Glycine max LOC100527532 – Fructose-bisphosphate aldolase

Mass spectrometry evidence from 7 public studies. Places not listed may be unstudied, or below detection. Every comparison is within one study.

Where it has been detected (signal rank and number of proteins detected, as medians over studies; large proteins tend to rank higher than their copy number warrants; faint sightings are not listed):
* miso (microbial community with Glycine max): rank 180 of 1200 (1 study)
* radicle: rank 440 of 3100 (1 study)
* root: rank 860 of 5500 (1 study)
* seed: rank 730 of 3500 (1 study)
* leaf: rank 1100 of 7200 (1 study)
* tofu: rank 470 of 1300 (1 study)
* alternative protein food: rank 1100 of 4300 (1 study)
* tempeh (microbial community with Glycine max): rank 600 of 1100 (1 study)

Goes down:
* leaves of soybean plants (Glycine max) | Tetranychus urticae infestation (21 days) vs not infested | 2.4-fold (n=3)